# Drosophila melanogaster Tim9a Mitochondrial import inner membrane translocase subunit Tim9

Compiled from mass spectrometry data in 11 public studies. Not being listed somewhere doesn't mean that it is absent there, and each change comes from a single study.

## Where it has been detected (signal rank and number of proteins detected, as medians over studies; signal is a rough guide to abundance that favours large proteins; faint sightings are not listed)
larva — no. 940 of 5100 (2 studies, 500 to 1400)
flight muscle — no. 770 of 2200 (1 study)
prepupa — no. 1400 of 6900 (1 study)
whole body — no. 1000 of 3100 (1 study)
embryo — no. 900 of 1600 (1 study)
female reproductive tract — no. 950 of 1700 (1 study)
testis — no. 1800 of 5700 (1 study)
male accessory gland — no. 1000 of 1600 (1 study)
head — no. 3100 of 5500 (2 studies, 1200 to 4900)

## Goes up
Fl(2)d knockdown vs lacZ control knockdown — Drosophila S2R+ cells — quantified only in Fl(2)d knockdown (n=4)

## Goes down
salm knockdown vs wild type — indirect flight muscles of adult Drosophila melanogaster — 2x (n=2)

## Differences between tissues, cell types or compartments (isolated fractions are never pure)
jump muscle vs flight muscle — Drosophila melanogaster — 2.8x lower (n=2)